Bos taurus LOC100336868 Sushi domain-containing protein

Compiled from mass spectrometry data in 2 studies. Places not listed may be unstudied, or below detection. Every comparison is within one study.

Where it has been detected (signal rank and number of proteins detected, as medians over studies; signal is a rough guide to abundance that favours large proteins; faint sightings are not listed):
  milk [no. 280 of 400 (1 study)]

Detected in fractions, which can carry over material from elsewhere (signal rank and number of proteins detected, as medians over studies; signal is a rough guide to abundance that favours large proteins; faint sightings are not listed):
  ovarian medulla, decellularized extracellular matrix [no. 540 of 2200 (1 study)]

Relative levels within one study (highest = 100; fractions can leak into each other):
  ovarian medulla decellularized extracellular matrix 100, ovarian cortex decellularized extracellular matrix 65, oviduct decellularized extracellular matrix 33, endometrium decellularized extracellular matrix 30